Title: Chlorocebus sabaeus A0A0D9RKP3 (UBIQUITIN_CONJUGAT_2 domain-containing protein)

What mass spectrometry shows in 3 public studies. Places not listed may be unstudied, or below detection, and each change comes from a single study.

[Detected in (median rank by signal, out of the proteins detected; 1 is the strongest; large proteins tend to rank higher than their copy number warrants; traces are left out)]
COS-7 cells: #370 of 7900 (1 study)
Vero E6 cells (Chlorocebus sabaeus with Severe acute respiratory syndrome coronavirus 2): #1800 of 3900 (2 studies, 740 to 2900)
Vero E6 cells: #3000 of 6100 (1 study)